Malic enzyme (ME3), Bos taurus [A0AAA9S9H4]

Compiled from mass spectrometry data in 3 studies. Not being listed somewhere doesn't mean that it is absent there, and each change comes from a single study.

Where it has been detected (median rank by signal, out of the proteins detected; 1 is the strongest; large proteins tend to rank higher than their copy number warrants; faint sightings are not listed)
  cerebral cortex — #430 of 1200 (1 study)
  arcuate nucleus — #2000 of 4300 (1 study)

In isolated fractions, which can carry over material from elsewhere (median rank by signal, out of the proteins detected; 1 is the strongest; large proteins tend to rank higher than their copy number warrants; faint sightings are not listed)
  heart, mitochondria — #700 of 3500 (1 study)